## Polar metabolites (negative-mode HILIC) in human iPSC-derived forebrain excitatory neurons from a CRISPR-edited isogenic control line

These forebrain excitatory neurons came from a male iPSC line from a Fragile X patient that had been corrected by CRISPR editing to serve as an isogenic control. The neurons were differentiated through neural progenitors and matured for four weeks. Whole-cell methanol extracts were analysed by negative-mode HILIC mass spectrometry, which captures organic acids, sugars and nucleotides.

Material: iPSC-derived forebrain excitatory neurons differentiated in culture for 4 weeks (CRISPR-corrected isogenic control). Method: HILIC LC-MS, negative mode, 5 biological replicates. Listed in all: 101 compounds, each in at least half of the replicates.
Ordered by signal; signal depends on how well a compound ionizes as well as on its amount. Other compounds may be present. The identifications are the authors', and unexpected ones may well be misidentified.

compound,detected in
N-Acetylaspartic acid,5/5
Aspartic acid,5/5
Glutamic acid or N-Methyl-D-aspartic acid,5/5
Glucuronic acid or Galacturonic acid,5/5
Malic acid,5/5
Lactic acid,5/5
Isocitric acid,5/5
Citric acid,5/5
Galactose or Psicose or Tagatose,5/5
Pyroglutamic acid,5/5
3-Hydroxy-3-methylglutaric acid,5/5
Gluconic acid,5/5
N-Acetylserine or O-Acetylserine,5/5
GABA,5/5
N-Acetylglutamic acid,5/5
Sorbitol,5/5
Galactitol,5/5
Citramalic acid,5/5
ATP,5/5
UDP-galactose,5/5
3-Methyl-2-oxovaleric acid,5/5
Fumaric acid,5/5
UDP-N-acetylglucosamine,5/5
2-Phosphoglyceric acid,5/5
Ureidopropionic acid,5/5
3-Phosphoglyceric acid,5/5
UDP,5/5
Glycerol 2-phosphate,5/5
Succinic acid,5/5
Glucose 1-phosphate,5/5
Malonic acid,5/5
Fructose 6-phosphate,5/5
UDP-glucuronic acid,5/5
"cAMP or 2',3'-Cyclic AMP",5/5
Oxalic acid,5/5
CDP-ethanolamine,5/5
N-Methylglutamic acid,5/5
N-Acetylmethionine,5/5
Phosphoenolpyruvic acid,5/5
ADP,5/5
Galactose 1-phosphate,5/5
Glucose 6-phosphate,5/5
myo-Inositol or Mannose or Gulose,5/5
AMP,5/5
Urocanic acid,5/5
UTP,5/5
Butyric acid,5/5
"Fructose 1,6-bisphosphate",5/5
Hydroxyphenyllactic acid,5/5
Glycerol 3-phosphate,5/5
Homovanillic acid,5/5
N-Acetylalanine,5/5
Ribose 5-phosphate,5/5
Hydroxypyruvic acid,5/5
Phosphocreatine,5/5
Methylacetoacetic acid,5/5
Mannose 6-phosphate,5/5
Glucaric acid,5/5
Galactaric acid,5/5
Glyceric acid,5/5
2-Oxoglutaric acid,5/5
Folic acid,5/5
Uridine,5/5
N-Formylmethionine,5/5
N-Acetylglycine,5/5
AICAR-P,5/5
Uric acid,5/5
Phosphoserine,5/5
3-Methylglutaconic acid,5/5
6-Hydroxynicotinic acid,5/5
Dihydroxyacetone phosphate,5/5
ADP-glucose,5/5
Glyoxylic acid,5/5
GDP-mannose,5/5
Pipecolic acid,5/5
2-Hydroxybutyric acid,5/5
Allose,5/5
CTP,5/5
Guanosine,5/5
GDP,5/5
Xanthosine,5/5
IMP,5/5
Glucosamine 6-phosphate,5/5
Allantoin,5/5
2-Methylcitric acid,5/5
UMP,5/5
N-Acetylphenylalanine,5/5
GMP,5/5
Oxaloacetic acid,5/5
Deoxyguanosine,5/5
Pyridoxal 5'-phosphate,5/5
6-Phosphogluconic acid,5/5
dCMP,5/5
dCDP,5/5
cGMP,5/5
CMP,5/5
Isopentenyl pyrophosphate,5/5
Dimethylallyl pyrophosphate,5/5
NADH,3/5
dAMP,5/5
dUMP,5/5

N-acetylaspartic acid, a metabolite made chiefly by neurons, dominates the list, followed by aspartate and glutamate. TCA-cycle intermediates such as malate, citrate and isocitrate and the neurotransmitter GABA are also prominent. Isomeric sugars and sugar alcohols cannot be told apart by this method, so those assignments are tentative. The five replicates are cultures of one cell line from a single donor, not separate individuals.